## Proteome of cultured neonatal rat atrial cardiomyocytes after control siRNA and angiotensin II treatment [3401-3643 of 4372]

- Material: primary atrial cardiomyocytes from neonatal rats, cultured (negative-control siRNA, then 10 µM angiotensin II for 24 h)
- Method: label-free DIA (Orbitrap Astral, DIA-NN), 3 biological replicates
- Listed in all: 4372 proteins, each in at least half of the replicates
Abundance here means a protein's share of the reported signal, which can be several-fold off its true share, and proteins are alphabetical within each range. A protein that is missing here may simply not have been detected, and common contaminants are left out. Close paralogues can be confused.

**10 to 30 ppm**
Gene,Accession,Protein name
Aars2,D3ZX08,"Alanine--tRNA ligase, mitochondrial"
Abcb10,Q5FVL8,ATP binding cassette subfamily B member 10
Abcc1,Q8CG09,Multidrug resistance-associated protein 1
Acss3,A0A0G2K047,"Acyl-CoA synthetase short-chain family member 3, mitochondrial"
Aff4,A0A8I6GE44,ALF transcription elongation factor 4
Ago2,Q9QZ81,Protein argonaute-2
Agrn,P25304,Agrin
Akap17a,F1MAF2,A-kinase anchoring protein 17A
Aldh16a1,Q3T1L0,Aldehyde dehydrogenase family 16 member A1
Anapc1,A0A8I6A3X6,Anaphase promoting complex subunit 1
Angel2,A0A8I5ZZF9,Angel homolog 2
Apol7a-Apol9,A0A0G2JXY3,Apolipoprotein L 7a like 1
Arfgap3,Q4KLN7,ADP-ribosylation factor GTPase-activating protein 3
Arhgap21,A0A8I5ZNY8,Rho GTPase activating protein 21
Armcx1,Q5U310,Armadillo repeat-containing X-linked protein 1
Armcx3,Q5XID7,Armadillo repeat-containing X-linked protein 3
Ascc3,F1LPQ2,Activating signal cointegrator 1 complex subunit 3
Atp6v0a2,Q2I6B1,V-type proton ATPase subunit a
Atp9a,A0A8I6A913,Phospholipid-transporting ATPase
B3glct,A0A0G2JUT7,Beta 3-glucosyltransferase
Baiap2,Q6GMN2,BAR/IMD domain-containing adapter protein 2
Bloc1s3,D4A3V6,Biogenesis of lysosome-related organelles complex 1 subunit 3
Brk1,D3ZUP5,BRICK1 subunit of SCAR/WAVE actin nucleating complex
Cab39l,A0A0G2JT45,Calcium binding protein 39-like
Cask,Q62915,Peripheral plasma membrane protein CASK
Ccdc86,Q5XIB5,Coiled-coil domain-containing protein 86
Cd14,Q63691,Monocyte differentiation antigen CD14
Cebpb,P21272,CCAAT/enhancer-binding protein beta
Cep131,D4AEL8,Centrosomal protein 131
Cep43,Q4V7C1,Centrosomal protein 43
Chmp6,A0A8I6AQ75,Charged multivesicular body protein 6
Chordc1,D4A4T9,Cysteine and histidine-rich domain-containing protein 1
Cib1,Q9R010,Calcium and integrin-binding protein 1
Clip1,Q9JK25,CAP-Gly domain-containing linker protein 1
Clns1a,Q04753,Methylosome subunit pICln
Cnot10,Q5XIA4,CCR4-NOT transcription complex subunit 10
Col14a1,A0A8I6AK67,Collagen type XIV alpha 1 chain
Col6a3,A0A8I5ZTR6,von Willebrand factor A domain-containing protein 1
Copg2,D4ABY2,Coatomer subunit gamma-2
Cops7b,D3ZU52,COP9 signalosome subunit 7B
Cox11,D3ZNJ0,Cytochrome c oxidase copper chaperone COX11
Crym,Q9QYU4,Ketimine reductase mu-crystallin
Csnk1e,A0A8I5ZYG3,non-specific serine/threonine protein kinase
Cul1,A0A0G2K8N8,Cullin 1
Cul4b,A0A8I6B5A8,Cullin 4B
Cul5,Q9JJ31,Cullin-5
Dcp1a,A0A8I6APY3,5'-(N(7)-methylguanosine 5'-triphospho)-[mRNA] hydrolase
Dennd4c,A0A0G2K089,DENN domain containing 4C
Dis3,F7EPZ4,"DIS3 homolog, exosome endoribonuclease and 3'-5' exoribonuclease"
Dmac2,Q5I0I4,Distal membrane-arm assembly complex protein 2
Dnaja4,Q4QR73,"DnaJ (Hsp40) homolog, subfamily A, member 4"
Dnajb12,F7F4L4,DnaJ heat shock protein family (Hsp40) member B12
Dnmt1,Q9Z330,DNA (cytosine-5)-methyltransferase 1
Dpagt1,A0A8I6GKZ9,UDP-N-acetylglucosamine--dolichyl-phosphate N-acetylglucosaminephosphotransferase
Drg2,A0A8I5ZWK0,Developmentally regulated GTP binding protein 2
Eif2b2,Q62818,Translation initiation factor eIF2B subunit beta
Eif2b3,P70541,Translation initiation factor eIF2B subunit gamma
Elac2,Q8CGS5,Zinc phosphodiesterase ELAC protein 2
Eln,Q99372,Elastin
Elovl1,A0A1B0GWP1,Elongation of very long chain fatty acids protein 1
Elp3,A0A8I5ZZ89,Elongator complex protein 3
Eppk1,A0A8I6AHY5,Epiplakin 1
F11r,Q9JHY1,Junctional adhesion molecule A
Fam20b,D3ZUZ4,"FAM20B, glycosaminoglycan xylosylkinase"
Fam234a,Q5M7W6,Protein FAM234A
Fhl3,A0A8I5ZYD8,Four and a half LIM domains 3
Filip1,Q8K4T4,Filamin-A-interacting protein 1
Ftsj3,Q5RJT2,pre-rRNA 2'-O-ribose RNA methyltransferase FTSJ3
Gbe1,A0A096MJY6,"1,4-alpha-glucan branching enzyme"
Gbf1,F1M8X9,Golgi brefeldin A resistant guanine nucleotide exchange factor 1
Gid8,Q6YDN8,GID complex subunit 8 homolog
Golga7,Q6AYQ1,Golgin subfamily A member 7
Gpam,P97564,"Glycerol-3-phosphate acyltransferase 1, mitochondrial"
Gpkow,G3V8Z3,G-patch domain and KOW motifs-containing protein
Gps1,P97834,COP9 signalosome complex subunit 1
Gripap1,Q9JHZ4,GRIP1-associated protein 1
Gsk3b,P18266,Glycogen synthase kinase-3 beta
Ifitm2,Q9R175,Interferon induced transmembrane protein 2
Igf2,P01346,Insulin-like growth factor 2
Il6st,P40190,Interleukin-6 receptor subunit beta
Impact,Q5GFD9,Protein IMPACT
Inpp1,A0A8I6GJG8,"inositol-1,4-bisphosphate 1-phosphatase"
Inppl1,Q9WVR3,"Phosphatidylinositol 3,4,5-trisphosphate 5-phosphatase 2"
Ints1,F1M8D7,Integrator complex subunit 1
Ints13,A0A8I5ZWB2,Integrator complex subunit 13
Itfg1,Q8R4E1,T-cell immunomodulatory protein
Kcnq1,Q9Z0N7,Potassium voltage-gated channel subfamily KQT member 1
Kdelr3,F1LPB5,ER lumen protein-retaining receptor
Kdm1a,A0A0G2K736,Lysine-specific histone demethylase
Klc2,A0A8I5Y868,Kinesin light chain
Kpna6,A0A0G2JZS1,Importin subunit alpha
Kri1,A0A0G2JXS2,Protein KRI1 homolog
Krr1,A6IGI0,KRR1 small subunit processome component
Leo1,Q641X2,RNA polymerase-associated protein LEO1
Lmf1,A0A8I6ABF2,Lipase maturation factor
Lonp2,Q3MIB4,"Lon protease homolog 2, peroxisomal"
Lrrc10,D4AAU8,Leucine-rich repeat-containing 10
Lsg1,Q5BJT6,Large subunit GTPase 1 homolog
Lxn,Q64361,Latexin
Man2a2,A0A0G2JWG1,Alpha-mannosidase
Mark2,O08679,Serine/threonine-protein kinase MARK2
Mettl9,D3ZZ04,Methyltransferase like 9
Mgat1,Q09325,"Alpha-1,3-mannosyl-glycoprotein 2-beta-N-acetylglucosaminyltransferase"
Mmp14,Q10739,Matrix metalloproteinase-14
Mre11,Q9JIM0,Double-strand break repair protein MRE11
Mrpl20,A0A8I6A063,Mitochondrial ribosomal protein L20
Mrrf,Q5RKI9,"Ribosome-recycling factor, mitochondrial"
Msra,Q923M1,Mitochondrial peptide methionine sulfoxide reductase
Mta3,A0A0G2JTK6,"Metastasis associated 1 family, member 3"
Mterf3,Q6P6Q6,"Transcription termination factor 3, mitochondrial"
Mtfmt,Q5I0C5,"Methionyl-tRNA formyltransferase, mitochondrial"
Mx2,P18589,Interferon-induced GTP-binding protein Mx2
Mxra8,A0A8I6GLZ2,Matrix remodeling-associated protein 8
Myh11,Q63862,Myosin-11
Nisch,Q4G017,Nischarin
Nol11,A0A0G2K1A9,Nucleolar protein 11
Nol7,D3ZAQ6,Nucleolar protein 7
Nt5c3a,A0A0G2K097,5'-nucleotidase
Nudcd2,Q5M823,NudC domain-containing protein 2
Nvl,A0A0G2JXU1,Nuclear VCP-like
Osbp,D4A9D8,Oxysterol-binding protein
Osbpl3,A0A8I5ZPL4,Oxysterol-binding protein
Ovca2,A0A8I6A111,Esterase OVCA2
P4ha3,Q6W3E9,Prolyl 4-hydroxylase subunit alpha-3
Paqr8,Q6AY03,Progestin and adipoQ receptor family member 8
Pcbp4,D3ZCS3,Poly(rC) binding protein 4
Pes1,Q3B8N8,Pescadillo homolog
Pex1,A0A8I6ALA5,Peroxisomal ATPase PEX1
Pex13,D4A2Y9,Peroxisomal membrane protein PEX13
Pex19,Q9QYU1,Peroxisomal biogenesis factor 19
Pfas,D4AB17,phosphoribosylformylglycinamidine synthase
Pfn2,Q9EPC6,Profilin-2
Pgm2,F7FLB2,Phosphoglucomutase 2
Phf10,Q4V7A6,PHD finger protein 10
Phip,F1M3B3,Pleckstrin homology domain interacting protein
Pir,Q5M827,Pirin
Pisd,D3ZAW2,"Phosphatidylserine decarboxylase proenzyme, mitochondrial"
Pkp4,A0A8I5ZTQ8,Plakophilin 4
Pla2g15,Q675A5,Lysosomal phospholipase A and acyltransferase
Plekhh3,Q3B7L1,Pleckstrin homology domain-containing family H member 3
Plxna1,A0A8I6AGW9,Plexin A1
Plxna4,D3ZES7,Plexin A4
Pnkd,A0A8I5YCF3,PNKD metallo-beta-lactamase domain containing
Pnpla8,D3ZRC4,Calcium-independent phospholipase A2-gamma
Pom121,P52591,Nuclear envelope pore membrane protein POM 121
Pomp,A0A8I6ASW7,Proteasome maturation protein
Ppp4r2,B2RZ73,Ppp4r2 protein
Ppp5c,P53042,Serine/threonine-protein phosphatase 5
Prkacb,P68182,cAMP-dependent protein kinase catalytic subunit beta
Prpsap1,Q63468,Phosphoribosyl pyrophosphate synthase-associated protein 1
Psmd10,Q9Z2X3,26S proteasome non-ATPase regulatory subunit 10
Psph,Q5M819,Phosphoserine phosphatase
Ptgs2,P35355,Prostaglandin G/H synthase 2
Ptk2,O35346,Focal adhesion kinase 1
Ptpn3,A0A096MJA1,Tyrosine-protein phosphatase non-receptor type
Ptpra,Q03348,Receptor-type tyrosine-protein phosphatase alpha
Ptprm,A0A0G2K8V0,protein-tyrosine-phosphatase
Ptrh1,A0A8I6AC14,peptidyl-tRNA hydrolase
Pum3,Q562C7,Pumilio homolog 3
Pwp2,D3ZV54,"PWP2, small subunit processome component"
Pxn,Q66H76,Paxillin
Rab22a,B0BN19,"RAB22A, member RAS oncogene family"
Rab30,A0A0G2JTT4,"RAB30, member RAS oncogene family"
Rab3a,P63012,Ras-related protein Rab-3A
Rab3gap2,Q5U1Z0,Rab3 GTPase-activating protein non-catalytic subunit
Rad50,Q9JIL8,DNA repair protein RAD50
Rai1,A0A0G2K4G0,Retinoic acid induced 1
Raph1,A0A8I5ZL54,Ras association (RalGDS/AF-6) and pleckstrin homology domains 1
Rars2,F7FFR1,"Probable arginine--tRNA ligase, mitochondrial"
Rbbp5,D3ZC01,"RB binding protein 5, histone lysine methyltransferase complex subunit"
Rbm6,A0A8I6A326,RNA binding motif protein 6
Rela,A0A8I5ZMV7,"RELA proto-oncogene, NF-kB subunit"
Rnpep,O09175,Aminopeptidase B
Rpa1,A0A0G2KAT3,Replication protein A subunit
Rpl7l1,D4A1K2,Ribosomal protein L7-like 1
Rpusd4,Q4QQT0,"Pseudouridylate synthase RPUSD4, mitochondrial"
Rraga,Q63486,Ras-related GTP-binding protein A
Rsbn1l,A0A8I6AD71,Round spermatid basic protein 1-like
Rwdd4,Q569B7,RWD domain-containing protein 4
Sbds,Q5RK30,Ribosome maturation protein SBDS
Sh3glb2,Q5PPJ9,Endophilin-B2
Slc15a4,O09014,Solute carrier family 15 member 4
Slc1a3,P24942,Excitatory amino acid transporter 1
Slc30a7,Q5BJM8,Zinc transporter 7
Slc9a1,P26431,Sodium/hydrogen exchanger 1
Slfn5,A0A096MK60,Schlafen family member 5
Smad1,P97588,Mothers against decapentaplegic homolog 1
Smarcd2,O54772,SWI/SNF-related matrix-associated actin-dependent regulator of chromatin subfamily D member 2
Smpd4,A0A8I6ADG7,Sphingomyelin phosphodiesterase 4
Smpdl3b,Q4V7D9,Acid sphingomyelinase-like phosphodiesterase
Snapin,P60192,SNARE-associated protein Snapin
Snx17,Q6AYS6,Sorting nexin-17
Snx9,A0A8I6A3C7,Sorting nexin
Sorcs2,D3ZW09,Sortilin-related VPS10 domain containing receptor 2
Sp3,A0A0G2K5M1,Sp3 transcription factor
Spin1,Q4V8J7,Spindlin-1
Spns1,Q2YDU8,Protein spinster homolog 1
Spryd7,Q5M7T2,SPRY domain-containing protein 7
Srd5a3,Q5RJM1,Polyprenal reductase
St3gal1,A0A1W2Q5Z7,"CMP-N-acetylneuraminate-beta-galactosamide-alpha-2,3-sialyltransferase 1"
Stk3,O54748,Serine/threonine-protein kinase 3
Sulf2,A0A8I5ZZX3,Arylsulfatase
Sumf1,A0A8I5ZM54,Sulfatase modifying factor 1
Taf9,Q5BKE0,Transcription initiation factor TFIID subunit 9
Tanc1,Q6F6B3,Protein TANC1
Tbce,Q5FVQ9,Tubulin-specific chaperone E
Tcirg1,A0A8I5ZND3,V-type proton ATPase subunit a
Tex10,D4A401,Testis expressed 10
Thbs2,D4A2G6,Thrombospondin 2
Tia1,A0A8I6AKZ8,TIA1 cytotoxic granule-associated RNA binding protein
Timp1,P30120,Metalloproteinase inhibitor 1
Tmem259,F1LPC5,Transmembrane protein 259
Tmt1a,Q3KRE2,Methyltransferase like 7A
Tom1l2,A0A8I5ZP70,Target of myb1 like 2 membrane trafficking protein
Tomm34,Q3KRD5,Mitochondrial import receptor subunit TOM34
Tox4,A0A0G2K6D4,TOX high mobility group box family member 4
Tox4,Q99PM1,TOX high mobility group box family member 4
Tprg1l,A8WCF8,Tumor protein p63-regulated gene 1-like protein
Trappc12,A0A8I6A729,Trafficking protein particle complex subunit 12
Ttc1,Q66H09,Tetratricopeptide repeat domain 1
Twf2,A0A8I6A2H9,Twinfilin actin-binding protein 2
Txlna,B2GV14,Taxilin alpha
Ube3a,A0A0G2JTH7,HECT-type E3 ubiquitin transferase
Uchl3,Q91Y78,Ubiquitin carboxyl-terminal hydrolase isozyme L3
Ufsp2,Q5XIB4,Ufm1-specific protease 2
Urod,P32362,Uroporphyrinogen decarboxylase
Use1,A0A8I6A1D9,Vesicle transport protein USE1
Utp14a,A0A8I5ZJ69,UTP14A small subunit processome component
Utp15,A2RRU3,U3 small nucleolar RNA-associated protein 15 homolog
Utp4,Q5I0C9,"Cirrhosis, autosomal recessive 1A (Human)"
Vmp1,Q91ZQ0,Vacuole membrane protein 1
Vps37c,B5DFF4,VPS37C subunit of ESCRT-I
Vps72,B1WC45,Vacuolar protein sorting-associated protein 72 homolog
Wdr3,D4A106,WD repeat domain 3
Wdr36,A0A8I6A876,WD repeat domain 36
Wipf1,Q6IN36,WAS/WASL-interacting protein family member 1
Xaf1,D3ZPQ3,XIAP associated factor 1
Xdh,P22985,Xanthine dehydrogenase/oxidase
Xrcc6,A0A8I5ZSS0,X-ray repair cross complementing 6
Yipf5,Q5XID0,Protein YIPF5
Ykt6,Q5EGY4,Synaptobrevin homolog YKT6
Zbtb20,A0A8I6AG19,Zinc finger and BTB domain containing 20
Zmym4,A0A8I5YBQ0,Zinc finger MYM-type containing 4